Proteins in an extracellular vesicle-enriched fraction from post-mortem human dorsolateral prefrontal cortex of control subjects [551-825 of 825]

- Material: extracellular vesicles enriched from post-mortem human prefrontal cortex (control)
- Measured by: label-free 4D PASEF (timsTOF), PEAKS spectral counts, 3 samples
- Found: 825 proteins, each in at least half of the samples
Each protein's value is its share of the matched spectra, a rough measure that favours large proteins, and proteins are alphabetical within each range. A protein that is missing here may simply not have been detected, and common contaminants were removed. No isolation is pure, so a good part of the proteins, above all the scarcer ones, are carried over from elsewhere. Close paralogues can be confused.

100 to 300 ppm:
Abl interactor 1 (ABI1) [B6VEX4]; 3-ketoacyl-CoA thiolase mitochondrial (ACAA2) [A0A0B4J2A4]; Alpha-centractin (ACTR1A) [R4GMT0]; Adenylate cyclase type 9 (ADCY9) [O60503]: known location: cell membrane; Protein AHNAK2 (AHNAK2) [Q8IVF2]: known location: nucleus; Succinate-semialdehyde dehydrogenase (ALDH5A1) [C9J8Q5]; APC membrane recruitment protein 2 (AMER2) [Q8N7J2]: known location: cell membrane; Ankyrin-3 (ANK3) [Q12955]: known location: cytoplasm and cytoskeleton; AP-3 complex subunit delta-1 (AP3D1) [A0A2R8Y611]; AP-3 complex subunit sigma-2 (AP3S2) [P59780]: known location: Golgi and cytoplasmic vesicle membrane; Arfaptin-2 (ARFIP2) [A0A087X1E4]; Rho GTPase-activating protein 1 (ARHGAP1) [Q07960]: known location: cytoplasm; Rho GTPase-activating protein 21 (ARHGAP21) [A0A452Q6Z5]; Rho GTPase-activating protein 23 (ARHGAP23) [Q9P227]; Ubiquitin-like-conjugating enzyme ATG3 (ATG3) [F8WDI0].
ATP synthase F(1) complex subunit gamma, mitochondrial (ATP5F1C) [P36542]: known location: mitochondrion; ATP synthase F(1) complex subunit delta, mitochondrial (ATP5F1D) [P30049]: known location: mitochondrion; ATP synthase F(0) complex subunit e, mitochondrial (ATP5ME) [P56385]: known location: mitochondrion; ATP synthase F(0) complex subunit k, mitochondrial (ATP5MK) [Q96IX5]: known location: mitochondrion; V-type proton ATPase subunit d 1 (ATP6V0D1) [J3QL14]; Protein C15orf38-AP3S2 (C15orf38-AP3S2) [A0A0A6YYH1]; Calcium-dependent secretion activator 1 (CADPS) [Q9ULU8]: known location: synapse and cytoplasmic vesicle; CaM kinase-like vesicle-associated protein (CAMKV) [Q8NCB2]: known location: cell membrane and cytoplasmic vesicle membrane; F-actin-capping protein subunit alpha-1 (CAPZA1) [P52907]: known location: cytoplasm and cytoskeleton; Caveolin-1 (CAV1) [Q03135]: known location: Golgi and cell membrane; Caveolae-associated protein 2 (CAVIN2) [O95810]: known location: cytoplasm and cytosol; T-complex protein 1 subunit beta (CCT2) [F8VQ14]; T-complex protein 1 subunit theta (CCT8) [P50990]: known location: cytoplasm and cytoskeleton; Cell cycle exit and neuronal differentiation protein 1 (CEND1) [Q8N111]: known location: membrane; Centrosomal protein of 170 kDa (CEP170) [H0Y2V6].
Coiled-coil-helix-coiled-coil-helix domain-containing protein 10, mitochondrial (CHCHD10) [Q8WYQ3]: known location: mitochondrion; Cold-inducible RNA-binding protein (CIRBP) [Q14011]: known location: nucleus and nucleoplasm; Clathrin interactor 1 (CLINT1) [Q14677]: known location: cytoplasm and perinuclear region; CAP-Gly domain-containing linker protein 2 (CLIP2) [Q9UDT6]: known location: cytoplasm and cytoskeleton; Complexin-1 (CPLX1) [D6RI11]; Complexin-2 (CPLX2) [Q6PUV4]: known location: cytoplasm and cytosol; Casein kinase I isoform delta (CSNK1D) [P48730]: known location: cytoplasm and nucleus; Chondroitin sulfate proteoglycan 5 (CSPG5) [O95196]: known location: cell membrane and synaptic cell membrane; Cystatin-C (CST3) [P01034]: known location: secreted; Catenin alpha-2 (CTNNA2) [P26232]: known location: cell membrane and cytoplasm; Diacylglycerol lipase-alpha (DAGLA) [Q9Y4D2]: known location: cell membrane and postsynaptic density membrane; Disco-interacting protein 2 homolog B (DIP2B) [Q9P265]: known location: cell projection and dendrite; Enhancer of mRNA-decapping protein 4 (EDC4) [Q6P2E9]: known location: cytoplasm and p-body; Elongation factor 1-beta (EEF1B2) [F2Z2G2]; Ermin (ERMN) [Q8TAM6]: known location: cytoplasm and cytoskeleton.
Extended synaptotagmin-2 (ESYT2) [A0A499FIX8]; RNA-binding protein EWS (EWSR1) [H7BY36]; Fatty acid-binding protein heart (FABP3) [S4R371]; Protein FAM171B (FAM171B) [Q6P995]: known location: cytoplasmic granule and membrane; Phenylalanine--tRNA ligase alpha subunit (FARSA) [K7EK06]; Gamma-aminobutyric acid receptor subunit alpha-1 (GABRA1) [P14867]: known location: postsynaptic cell membrane and cell membrane; Gamma-aminobutyric acid receptor subunit beta-3 (GABRB3) [A0A1B0GVW3]; Guanine nucleotide-binding protein G(I)/G(S)/G(T) subunit beta-2 (GNB2) [E7EP32]; Guanine nucleotide-binding protein G(I)/G(S)/G(O) subunit gamma-12 (GNG12) [Q9UBI6]: known location: cell membrane; Molybdopterin molybdenumtransferase (GPHN) [F5H039]; Glutamate receptor 2 (GRIA2) [H0Y972]; Histone H1.0 (H1-0) [P07305]: known location: nucleus and chromosome; EF-hand domain-containing protein (H7BYZ3); Hyaluronan and proteoglycan link protein 2 (HAPLN2) [Q5T3J1]; Potassium/sodium hyperpolarization-activated cyclic nucleotide-gated channel 2 (HCN2) [Q9UL51]: known location: cell membrane.
Histidine triad nucleotide-binding protein 1 (HINT1) [D6RC06]; Heat shock 70 kDa protein 4 (HSPA4) [A0A087WTS8]; Hyccin 2 (HYCC2) [Q8IXS8]: known location: cytoplasm and cytosol; Isocitrate dehydrogenase [NADP], mitochondrial (IDH2) [P48735]: known location: mitochondrion; Immediate early response 3-interacting protein 1 (IER3IP1) [A0A1W2PNR9]; Inverted formin-2 (INF2) [Q27J81]: known location: cytoplasm and perinuclear region; IST1 homolog (IST1) [H3BMU1]; Transcription factor JunD (JUND) [P17535]: known location: nucleus; Kelch repeat and BTB domain-containing protein 11 (KBTBD11) [O94819]; Potassium voltage-gated channel subfamily KQT member 2 (KCNQ2) [O43526]: known location: cell membrane; Sickle tail protein homolog (KIAA1217) [Q5T5P2]: known location: cytoplasm and cytoskeleton; Kinectin (KTN1) [Q86UP2]: known location: endoplasmic reticulum; LIM and calponin homology domains-containing protein 1 (LIMCH1) [Q9UPQ0]: known location: cytoplasm and cytoskeleton; Prelamin-A/C (LMNA) [A0A0C4DGC5]; Ensconsin (MAP7) [Q14244]: known location: cytoplasm and perinuclear region.
MICOS complex subunit MIC13 (MICOS13) [A0A140TA84]; Membrane protein MLC1 (MLC1) [A6PVC3]; Myocardin-related transcription factor B (MRTFB) [Q9ULH7]: known location: nucleus; Myotrophin (MTPN) [P58546]: known location: cytoplasm and nucleus; Nascent polypeptide-associated complex subunit alpha, muscle-specific form (NACA) [E9PAV3]: known location: cytoplasm and nucleus; Beta-soluble NSF attachment protein (NAPB) [Q9H115]: known location: membrane; Protein NDRG1 (NDRG1) [E5RH82]; Cytochrome c oxidase subunit NDUFA4 (NDUFA4) [O00483]: known location: mitochondrion; NADH dehydrogenase [ubiquinone] 1 alpha subcomplex subunit 7 (NDUFA7) [O95182]: known location: mitochondrion; Acyl carrier protein, mitochondrial (NDUFAB1) [O14561]: known location: mitochondrion; Nestin (NES) [P48681]; Na(+)/H(+) exchange regulatory cofactor NHE-RF1 (NHERF1) [O14745]: known location: cytoplasm and apical cell membrane; Nucleoside diphosphate kinase A (NME1) [C9K028]; NME1-NME2 readthrough (NME1-NME2) [J3KPD9]; HCG2001850 isoform CRA_c (NME2) [F6XY72].
Glycylpeptide N-tetradecanoyltransferase 1 (NMT1) [K7EN82]; Neuronal cell adhesion molecule (NRCAM) [Q92823]: known location: cell membrane and cell projection; FMR1-interacting protein NUFIP2 (NUFIP2) [Q7Z417]: known location: nucleus and cytoplasm; Nuclear pore complex protein Nup107 (NUP107) [P57740]: known location: nucleus and nuclear pore complex; Polyadenylate-binding protein 3 (PABPC3) [Q9H361]: known location: cytoplasm; Platelet-activating factor acetylhydrolase IB subunit beta (PAFAH1B1) [P43034]: known location: cytoplasm and cytoskeleton; PALM2 and AKAP2 fusion (PALM2AKAP2) [C9JA33]; Poly(rC)-binding protein 2 (PCBP2) [H3BSS4]; Protocadherin-1 (PCDH1) [Q08174]: known location: cell junction and cell membrane; Neuroendocrine convertase 2 (PCSK2) [P16519]: known location: cytoplasmic vesicle and secretory vesicle; Pyruvate dehydrogenase E1 component subunit alpha, somatic form, mitochondrial (PDHA1) [P08559]: known location: mitochondrion; Protein disulfide-isomerase A3 (PDIA3) [P30101]: known location: endoplasmic reticulum and melanosome; Phosphatase and actin regulator 1 (PHACTR1) [Q5R356]; D-3-phosphoglycerate dehydrogenase (PHGDH) [A0A286YFM8]; PH domain leucine-rich repeat-containing protein phosphatase 1 (PHLPP1) [O60346]: known location: cytoplasm and membrane.
PIH1 domain-containing protein 1 (PIH1D1) [M0R0J2]; cAMP-dependent protein kinase inhibitor alpha (PKIA) [P61925]; Pleckstrin homology domain-containing family O member 2 (PLEKHO2) [Q8TD55]; Peptidyl-prolyl cis-trans isomerase B (PPIB) [P23284]: known location: virion and endoplasmic reticulum; Serine/threonine-protein phosphatase (PPP1CC) [F8VR82]; Serine/threonine-protein phosphatase 2A 65 kDa regulatory subunit A alpha isoform (PPP2R1A) [P30153]: known location: cytoplasm and nucleus; Calcineurin subunit B type 1 (PPP3R1) [F6U1T9]; Serine/threonine-protein phosphatase 6 regulatory subunit 2 (PPP6R2) [A0A0A0MSJ8]; Palmitoyl-protein thioesterase 1 (PPT1) [E9PSE5]; Protein kinase C alpha type (PRKCA) [P17252]: known location: cytoplasm and cell membrane; Major prion protein (PRNP) [A2A2V1]; 26S proteasome regulatory subunit 4 (PSMC1) [P62191]: known location: cytoplasm and nucleus; Paraspeckle component 1 (PSPC1) [X6RDA4]; Protein-tyrosine kinase 2-beta (PTK2B) [Q14289]: known location: cytoplasm and perinuclear region; Receptor-type tyrosine-protein phosphatase N2 (PTPRN2) [Q92932]: known location: cytoplasmic vesicle and secretory vesicle membrane.
Transcriptional activator protein Pur-alpha (PURA) [Q00577]: known location: nucleus; Glycogen phosphorylase, brain form (PYGB) [P11216]; Putative Ras-related protein Rab-1C (RAB1C) [Q92928]: known location: membrane and cytoplasm; Rab GTPase-binding effector protein 1 (RABEP1) [Q15276]: known location: cytoplasm and early endosome; Rabenosyn-5 (RBSN) [Q9H1K0]: known location: cell membrane and early endosome membrane; Radixin (RDX) [P35241]: known location: cell membrane and cytoplasm; RalBP1-associated Eps domain-containing protein 2 (REPS2) [Q8NFH8]: known location: cytoplasm; 60S ribosomal protein L31 (RPL31) [H7C2W9]; Protein S100-A1 (S100A1) [P23297]: known location: cytoplasm and sarcoplasmic reticulum; Secernin-1 (SCRN1) [Q12765]: known location: cytoplasm; Succinate dehydrogenase [ubiquinone] cytochrome b small subunit, mitochondrial (SDHD) [O14521]: known location: mitochondrion; Protein transport protein sec16 (SEC16A) [A0A3F2YNX0]; Neuronal-specific septin-3 (SEPTIN3) [A0A2R8Y4H2]; Endophilin-B2 (SH3GLB2) [Q9NR46]: known location: cytoplasm; NAD-dependent protein deacetylase sirtuin-2 (SIRT2) [F8WF57].
Proton myo-inositol cotransporter (SLC2A13) [E9PE47]; Sodium- and chloride-dependent GABA transporter 3 (SLC6A11) [P48066]: known location: cell membrane; Serine/threonine-protein kinase SMG1 (SMG1) [J3KRA9]; U1 small nuclear ribonucleoprotein 70 kDa (SNRNP70) [P08621]: known location: nucleus and nucleoplasm; Superoxide dismutase [Cu-Zn] (SOD1) [P00441]: known location: cytoplasm and nucleus; Sequestosome-1 (SQSTM1) [Q13501]: known location: cytoplasmic vesicle and autophagosome; Sorcin (SRI) [C9J0K6]; Single-stranded DNA-binding protein mitochondrial (SSBP1) [C9K0U8]; Syntaxin-16 (STX16) [O14662]: known location: Golgi and cytoplasm; STX16-NPEPL1 readthrough (NMD candidate) (STX16-NPEPL1) [H3BU86]; Heterogeneous nuclear ribonucleoprotein Q (SYNCRIP) [O60506]: known location: cytoplasm and microsome; Synaptotagmin-3 (SYT3) [Q9BQG1]: known location: cell membrane and cytoplasmic vesicle; TATA-binding protein-associated factor 2N (TAF15) [A0A075B7D9]; TBC1 domain family member 5 (TBC1D5) [Q92609]: known location: endosome membrane and cytoplasmic vesicle; Mitochondrial import inner membrane translocase subunit Tim8 A (TIMM8A) [O60220]: known location: mitochondrion.
Protein TMED8 (TMED8) [Q6PL24]; Transmembrane protein 145 (TMEM145) [A0A5F9ZH48]; Lamina-associated polypeptide 2, isoform alpha (TMPO) [P42166]: known location: nucleus and chromosome; 182 kDa tankyrase-1-binding protein (TNKS1BP1) [Q9C0C2]: known location: nucleus and cytoplasm; Tensin-1 (TNS1) [A0A087WWW7]; Mitochondrial import receptor subunit TOM70 (TOMM70) [O94826]: known location: mitochondrion; Thioredoxin (TXN) [P10599]: known location: nucleus and cytoplasm; Cytochrome b-c1 complex subunit 2 mitochondrial (UQCRC2) [H3BRG4]; Cytochrome b-c1 complex subunit Rieske, mitochondrial (UQCRFS1) [P47985]: known location: mitochondrion; Putative cytochrome b-c1 complex subunit Rieske-like protein 1 (UQCRFS1P1) [P0C7P4]: known location: membrane; Vesicle-associated membrane protein-associated protein B/C (VAPB) [O95292]: known location: endoplasmic reticulum; Actin nucleation-promoting factor WASL (WASL) [O00401]: known location: cytoplasm and cytoskeleton; WD repeat-containing protein 13 (WDR13) [Q9H1Z4]: known location: nucleus; WAS/WASL-interacting protein family member 3 (WIPF3) [A0A0A0MSG0]; Protein YIPF5 (YIPF5) [Q969M3]: known location: endoplasmic reticulum and Golgi.
Palmitoyltransferase ZDHHC5 (ZDHHC5) [Q9C0B5]: known location: cell membrane and synapse.

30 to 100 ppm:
Tight junction protein 2 (A0A2R8YDH4); Acylphosphatase (ACYP2) [F8WA34]; Adhesion G protein-coupled receptor B1 (ADGRB1) [A0A2R8Y5M7]; Apical junction component 1 homolog (AJM1) [C9J069]: known location: apical cell membrane and cell projection; Amyloid-like protein 1 (APLP1) [F5GZ08]; Arf-GAP with SH3 domain ANK repeat and PH domain-containing protein 1 (ASAP1) [H0YBF7]; Astrotactin-1 (ASTN1) [B1AJS1]; Ataxin-2-like protein (ATXN2L) [Q8WWM7]: known location: membrane and cytoplasm; Serine/threonine-protein kinase B-raf (BRAF) [A0A2R8YDP5]; Complement component 1 Q subcomponent-binding protein mitochondrial (C1QBP) [I3L3Q7]; Carbonic anhydrase 1 (CA1) [E5RJF6]; Carbonic anhydrase 2 (CA2) [E5RID5]; Voltage-dependent N-type calcium channel subunit alpha (CACNA1B) [E9PDR3]; Voltage-dependent R-type calcium channel subunit alpha (CACNA1E) [F8W9Z1]; Calreticulin (CALR) [P27797]: known location: endoplasmic reticulum and cytoplasm; Calpain-1 catalytic subunit (CAPN1) [E9PQB3]; Calpastatin (CAST) [P20810]; T-complex protein 1 subunit delta (CCT4) [P50991]: known location: cytoplasm and melanosome; Tetraspanin (CD9) [A0A2R8Y478]; Cell division cycle 5-like protein (CDC5L) [Q99459]: known location: nucleus and cytoplasm; Cyclin-dependent kinase-like 5 (CDKL5) [O76039]: known location: nucleus and cytoplasm; CCR4-NOT transcription complex subunit 3 (CNOT3) [O75175]: known location: cytoplasm and nucleus; Contactin-associated protein 1 (CNTNAP1) [P78357]: known location: membrane and cell junction; Cytochrome c oxidase subunit 7A-related protein mitochondrial (COX7A2L) [E5RJZ1]; Crk-like protein (CRKL) [P46109]; Citrate synthase (CS) [B4DJV2]; Drebrin-like protein (DBNL) [H0Y5J4]; DENN domain-containing protein 1A (DENND1A) [Q8TEH3]: known location: cytoplasmic vesicle and clathrin-coated vesicle membrane.
Dickkopf-related protein 3 (DKK3) [Q9UBP4]: known location: secreted; Disks large-associated protein 3 (DLGAP3) [O95886]: known location: cell membrane and postsynaptic density; Dihydrolipoyllysine-residue succinyltransferase component of 2-oxoglutarate dehydrogenase complex, mitochondrial (DLST) [P36957]: known location: mitochondrion and nucleus; Eukaryotic translation initiation factor 5 (EIF5) [P55010]: known location: cytoplasm; Mammalian ependymin-related protein 1 (EPDR1) [Q9UM22]: known location: lysosome and secreted; Fatty acid-binding protein adipocyte (FABP4) [E5RIR0]; Peptidyl-prolyl cis-trans isomerase FKBP1A (FKBP1A) [P62942]: known location: cytoplasm and cytosol; Flotillin-1 (FLOT1) [O75955]: known location: cell membrane and endosome; Formin-2 (FMN2) [Q9NZ56]: known location: cytoplasm and cytoskeleton; Far upstream element-binding protein 3 (FUBP3) [Q96I24]: known location: nucleus; Glia maturation factor beta (GMFB) [P60983]; Guanine nucleotide-binding protein G(I)/G(S)/G(O) subunit gamma-13 (GNG13) [Q9P2W3]: known location: cell membrane; Neuronal membrane glycoprotein M6-b (GPM6B) [B7Z248]; G-protein coupled receptor family C group 5 member B (GPRC5B) [Q9NZH0]: known location: cell membrane and cytoplasmic vesicle membrane; Glutathione S-transferase P (GSTP1) [A8MX94]; Cytoplasmic polyadenylation element-binding protein 1 (H3BNC9); Heterogeneous nuclear ribonucleoprotein A1 (HNRNPA1) [F8W6I7]; Heterogeneous nuclear ribonucleoprotein A1-like 2 (HNRNPA1L2) [Q32P51]: known location: nucleus and cytoplasm; MICOS complex subunit MIC60 (IMMT) [Q16891]: known location: mitochondrion; Alpha-ketoglutarate dehydrogenase component 4 (KGD4) [P82909]: known location: mitochondrion; Uncharacterized protein KIAA0513 (KIAA0513) [H3BNA7]; Ragulator complex protein LAMTOR1 (LAMTOR1) [H0YFI1]; La-related protein 1 (LARP1) [Q6PKG0]: known location: cytoplasm and cytoplasmic granule; LysM and putative peptidoglycan-binding domain-containing protein 1 (LYSMD1) [Q96S90]; Mitogen-activated protein kinase 1 (MAPK1) [P28482]: known location: cytoplasm and cytoskeleton; MARCKS-related protein (MARCKSL1) [P49006]: known location: cytoplasm and cytoskeleton; Misshapen-like kinase 1 (MINK1) [Q8N4C8]: known location: cytoplasm and postsynaptic density; Cytochrome c oxidase subunit 2 (MT-CO2) [P00403]: known location: mitochondrion.
C-1-tetrahydrofolate synthase cytoplasmic (MTHFD1) [V9GZ78]; Myosin light chain 6B (MYL6B) [P14649]; Nucleosome assembly protein 1-like 1 (NAP1L1) [F8VRJ2]; Gamma-soluble NSF attachment protein (NAPG) [Q99747]: known location: membrane and Golgi; Nectin-1 (NECTIN1) [Q15223]: known location: cell membrane and cell junction; E3 ubiquitin-protein ligase NEDD4-like (NEDD4L) [A0A1B0GVY1]; Neuroligin-3 (NLGN3) [Q9NZ94]: known location: cell membrane and synapse; GTPase NRas (NRAS) [P01111]: known location: cell membrane and Golgi; NudC domain-containing protein 3 (NUDCD3) [Q8IVD9]; Nuclear transport factor 2 (NUTF2) [P61970]: known location: cytoplasm and cytosol; Obg-like ATPase 1 (OLA1) [J3KQ32]; Phosphofurin acidic cluster sorting protein 1 (PACS1) [Q6VY07]: known location: Golgi; Proenkephalin-A (PENK) [P01210]: known location: cytoplasmic vesicle and secretory vesicle; PEX5-related protein (PEX5L) [Q8IYB4]: known location: cytoplasm and membrane; Prefoldin subunit 4 (PFDN4) [Q9NQP4]: known location: nucleus and cytoplasm; Myelin P2 protein (PMP2) [E5RH45]; Serine/threonine-protein phosphatase PP1-beta catalytic subunit (PPP1CB) [P62140]: known location: cytoplasm and nucleus; Protein phosphatase 1 regulatory subunit 12A (PPP1R12A) [H0YIS4]; Protein phosphatase 1 regulatory subunit 21 (PPP1R21) [Q6ZMI0]: known location: early endosome; Protein prune homolog 2 (PRUNE2) [H7BZH9]; Tyrosine-protein phosphatase non-receptor type 23 (PTPN23) [Q9H3S7]: known location: nucleus and cytoplasm; Rab11 family-interacting protein 5 (RAB11FIP5) [Q9BXF6]: known location: cytoplasm and recycling endosome membrane; Ras-related C3 botulinum toxin substrate 1 (RAC1) [P63000]: known location: cell membrane and melanosome; Ras-related C3 botulinum toxin substrate 2 (RAC2) [B1AH77]; Ras-related C3 botulinum toxin substrate 3 (RAC3) [J3KSC4]; GTP-binding nuclear protein Ran (RAN) [P62826]: known location: nucleus and cytoplasm; Rap guanine nucleotide exchange factor 2 (RAPGEF2) [H0Y8N8]; Ras-associated and pleckstrin homology domains-containing protein 1 (RAPH1) [Q70E73]: known location: cell membrane and cell projection.
40S ribosomal protein S8 (RPS8) [Q5JR95]; Short coiled-coil protein (SCOC) [A0A0C4DGB0]; Glia-derived nexin (SERPINE2) [C9JN98]; SH3 and multiple ankyrin repeat domains protein 2 (SHANK2) [H7C1X5]; Protein shisa-7 (SHISA7) [A6NL88]: known location: postsynaptic density membrane; Protein Shroom3 (SHROOM3) [Q8TF72]: known location: cell junction and adherens junction; Signal-induced proliferation-associated 1-like protein 1 (SIPA1L1) [O43166]: known location: cytoplasm and cytoskeleton; Vesicular inhibitory amino acid transporter (SLC32A1) [Q9H598]: known location: cytoplasmic vesicle membrane and presynapse; Sorting nexin-2 (SNX2) [O60749]: known location: early endosome membrane and cell projection; C-Jun-amino-terminal kinase-interacting protein 4 (SPAG9) [O60271]: known location: cytoplasm and perinuclear region; Osteopontin (SPP1) [P10451]: known location: secreted; SLIT-ROBO Rho GTPase-activating protein 2 (SRGAP2) [B7ZM87]; Striatin (STRN) [O43815]: known location: cytoplasm and membrane; Syntaxin-7 (STX7) [O15400]: known location: early endosome membrane; Protein SGT1 homolog (SUGT1) [Q9Y2Z0]: known location: cytoplasm and nucleus; Tectonin beta-propeller repeat-containing protein 2 (TECPR2) [O15040]; Tight junction protein ZO-2 (TJP2) [A0A3B3IS03]; Nucleoprotein TPR (TPR) [P12270]: known location: nucleus and nuclear pore complex; Thioredoxin domain-containing protein 9 (TXNDC9) [F8WBV5]; UBX domain-containing protein 7 (UBXN7) [O94888]: known location: nucleus; Ubiquitin carboxyl-terminal hydrolase 32 (USP32) [Q8NFA0]: known location: Golgi; Non-selective voltage-gated ion channel VDAC3 (VDAC3) [Q9Y277]: known location: mitochondrion and membrane; Vacuolar protein sorting-associated protein VTA1 homolog (VTA1) [Q5TGM0]; Actin-binding protein WASF3 (WASF3) [Q9UPY6]: known location: cytoplasm and cytoskeleton; WAS protein family homolog 6 (WASH6P) [Q9NQA3]: known location: early endosome membrane and recycling endosome membrane.